Title: omega-Muricholic acid

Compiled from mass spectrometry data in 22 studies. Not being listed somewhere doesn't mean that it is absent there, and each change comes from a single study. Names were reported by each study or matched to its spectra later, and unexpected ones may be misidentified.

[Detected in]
* blood serum (Homo sapiens); 5 studies
* feces (Mus musculus); 3 studies
* liver (Mus musculus); 3 studies
* feces (Homo sapiens); 2 studies
* cecum (Gallus gallus); 1 study
* cecum (Gallus gallus with Campylobacter jejuni); 1 study
* duodenum (Homo sapiens with microbial community); 1 study
* jejunum (Homo sapiens with microbial community); 1 study
* colon mucosa (Homo sapiens); 1 study
* urine (Homo sapiens); 1 study
* gut contents (Mus musculus); 1 study
* cecum (Mus musculus); 1 study
* colon (Mus musculus); 1 study
* stool (Mus musculus); 1 study
* small intestine contents (Mus musculus); 1 study
* blood plasma (Mus musculus); 1 study
* feces (Mus musculus with Limosilactobacillus reuteri); 1 study
* gallbladder (Mus musculus); 1 study
* intestine (Mus musculus); 1 study
* cecum (Rattus norvegicus); 1 study
* blood serum (Rattus norvegicus); 1 study
* blood plasma (Rattus norvegicus); 1 study
* hippocampus (Rattus norvegicus); 1 study
* gastrocnemius muscle (Rattus norvegicus); 1 study
* lung (Rattus norvegicus); 1 study
* liver (Rattus norvegicus); 1 study
* white adipose tissue (Rattus norvegicus); 1 study
* kidney (Rattus norvegicus); 1 study
* heart (Rattus norvegicus); 1 study

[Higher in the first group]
* vertical sleeve gastrectomy vs sham surgery, in intestinal Fgf15 knockout mice, in blood plasma of male intestine-specific Fgf15 knockout mice on a high-fat diet: 10-fold (n=5)
* cholelithiasis with Liver-Gallbladder Damp-Heat syndrome vs healthy, in serum of adults with cholelithiasis vs serum of adults: 2.4-fold (n=28)
* 28 days vs 7 days after birth, in liver of C57BL/6 mice: 15-fold (n=5)
* 56 days vs 7 days after birth, in liver of C57BL/6 mice: 15-fold (n=5)

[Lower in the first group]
* antibiotic cocktail vs no antibiotics, in lean rats, in blood serum of male Wistar rats: 16-fold (n=5)
* antibiotic cocktail vs no antibiotics, in diet-induced obesity, in blood serum of male Wistar rats: 3-fold (n=6)
* cefoperazone vs vehicle, in cecum contents of mice: quantified only in Cecum vehicle (n=5)
* antibiotic cocktail vs no antibiotics, in lean rats, in cecum of male Wistar rats: 9.9-fold (n=6)
* antibiotic cocktail vs no antibiotics, in diet-induced obesity, in cecum of male Wistar rats: 4.6-fold (n=6)
* antibiotic cocktail vs no antibiotics, after RYGB, in cecum of male Wistar rats: 3.5-fold (n=9)
* cefoperazone vs vehicle, in duodenum contents of mice: 60-fold (n=5)
* germ-free vs conventionally raised, both treated with water, in feces of mice: 660-fold (n=4)
* cefoperazone (10 days, no recovery) vs no antibiotics, in intestinal contents of female mice: 150-fold (n=5)
* clindamycin after cefoperazone and 6 weeks recovery vs cefoperazone and 6 weeks recovery alone, in intestinal contents of female mice: 300-fold (n=4)
* clindamycin vs no antibiotics, in intestinal contents of female mice: 160-fold (n=5)
* vancomycin vs no antibiotics, in intestinal contents of female mice: 120-fold (n=6); this study has 3 more such comparisons
* cefoperazone vs vehicle, in ileum contents of mice: 65-fold (n=5)
* cefoperazone vs vehicle, in jejunum contents of mice: 200-fold (n=5)
* cefoperazone vs vehicle, in stool of mice: quantified only in Stool vehicle (n=5)